Title: PIN4 – Peptidyl-prolyl cis-trans isomerase, Gallus gallus [F1NCD7]

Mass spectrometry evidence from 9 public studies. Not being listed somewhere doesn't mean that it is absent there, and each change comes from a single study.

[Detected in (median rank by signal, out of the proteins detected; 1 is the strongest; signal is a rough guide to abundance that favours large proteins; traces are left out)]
  midbrain	no. 1100 of 5800 (1 study)
  chondrogenic micromass culture	no. 1300 of 5900 (1 study)
  bursa of Fabricius (Gallus gallus with Reticuloendotheliosis virus)	no. 1900 of 5600 (1 study)
  DT40 cells	no. 1900 of 5100 (2 studies, 1500 to 2300)
  liver	no. 1700 of 3300 (2 studies, 720 to 2700)
  brain	no. 2700 of 6300 (1 study)

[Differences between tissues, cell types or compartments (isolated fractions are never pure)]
  Gallus gallus embryo cells | migrasomes (collagen) vs cell body | 2.5-fold lower (n=3)